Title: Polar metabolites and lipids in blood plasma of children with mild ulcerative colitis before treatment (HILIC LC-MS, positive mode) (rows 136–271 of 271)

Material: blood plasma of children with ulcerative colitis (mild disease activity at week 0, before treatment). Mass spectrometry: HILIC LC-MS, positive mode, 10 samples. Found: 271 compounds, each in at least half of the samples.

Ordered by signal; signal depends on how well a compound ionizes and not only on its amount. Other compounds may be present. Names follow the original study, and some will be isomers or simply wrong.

Alanine; LPC P-16:0 or LPC O-16:1; Cer 18:1;O2/22:0; CAR 10:1; Asparagine; 1-Methylnicotinamide; N-Monomethylarginine; Xanthine; CAR 18:0; LPE 20:1; Threonine.
LPC 22:5; Cortisol; LPE 20:3; DG 34:1; LPE P-18:0 or LPE O-18:1; Oleoyl ethanolamide; Dimethylglycine; Palmitoylethanolamide; Cystine; CAR 8:0; Glycidyl linoleate.
N6,N6-Dimethyllysine; N-Acetylgalactosamine; LPC O-18:0; Glutamic acid; CAR 14:0; N2,N2-Dimethylguanosine; CAR 12:0; Glycyl-proline; 7-Methylguanine; PS P-36:1 or PS O-36:2; CAR DC6:0.
N-Methylproline; N4-Acetylcytidine; LPE 18:3; Linoleoyl ethanolamide; DG 38:5; Theobromine; N-Acetylhistidine; CAR 20:4; Glycodeoxycholic acid; CAR 6:0; SPB 20:0;O2.
Cer 18:1;O2/18:0; Cer 18:1;O2/20:0; DG 34:2; CAR 26:0; SPB 22:1;O2; Urocanic acid; N1,N12-Diacetylspermine; Phe-Phe; Phe-Ile; Phe-Trp; Pipecolic acid.
1-Methylguanosine; LPC 20:1; N-Acetylornithine; 4-Pyridoxic acid; CAR DC5:0; Trigonelline; 1-Methyladenosine; O-Ethylhomoserine; CAR 5:1; Glycine; N-Lauroylglycine.
Sphingosine 20:1;O2; Serine; LPE 16:1; N-Acetylputrescine; Methylimidazoleacetic acid; Leucyl-Leucine; N6-Acetyllysine; Cholestenone; Sphinganine; CAR DC3:0;2Me; N-Acetyl-5-aminosalicylic acid.
Ile-Val; Kynurenic acid; Retinol; Caffeine; Cer 18:1;O2/16:1; Cortisone; Guanidoacetic acid; Ectoine; Cer 18:1;O2/18:1; Methionine sulfoxide; Inosine.
Hippuric acid; 4-Aminohippuric acid; LPE 17:0; Cer 18:1;O2/20:1; 2-Aminooctanoic acid; N-Acetylarginine; Gly-Arg; alpha-Tocopherylquinone; Glycocholic acid; Nicotinic acid; Leu-Phe.
Metronidazole; Myristoleic acid; Solanidine; Cer 18:1;O2/14:0; Hypotaurine; CAR 7:0; SPB 16:1;O2; Cytosine; Ile-Trp; Anthranilic acid; PC 34:2.
DMGV; 7-Methylxanthine; Acetaminophen; Aspartic acid; Glu-Ile; Thiamine; Histamine; Val-Arg; 3-Methylxanthine; 4-Acetamidobutanoic acid; N-Acetylaspartic acid.
CAR 9:0; N-Acetylglutamic acid; Pro-Ala or Ala-Pro; Serotonin; Ala-Ala; Prolylglycine; Adenosine; 4-Guanidinobutanoic acid; Agmatine; 13-cis-Retinoic acid; Trichostachine.
S-Methylcysteine S-oxide; Allantoin; Lysyl-Glycine; N-Acetylleucine.